**Beta-lactamase (penP), Bacillus subtilis**

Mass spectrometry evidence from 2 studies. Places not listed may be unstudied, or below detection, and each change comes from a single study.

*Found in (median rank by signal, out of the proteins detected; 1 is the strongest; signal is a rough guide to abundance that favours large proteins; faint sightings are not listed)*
  pellicle biofilm: rank 1300 of 2500 (1 study)

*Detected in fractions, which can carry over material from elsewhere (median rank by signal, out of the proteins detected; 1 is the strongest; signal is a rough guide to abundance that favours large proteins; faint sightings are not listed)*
  cultured cells, culture medium: rank 3 of 120 (1 study)

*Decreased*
  pellicle biofilm of Bacillus subtilis NCIB 3610; 20 h vs 8 h of biofilm growth: 5.6-fold (n=3)
  pellicle biofilm of Bacillus subtilis NCIB 3610; 32 h vs 8 h of biofilm growth: 11-fold (n=3)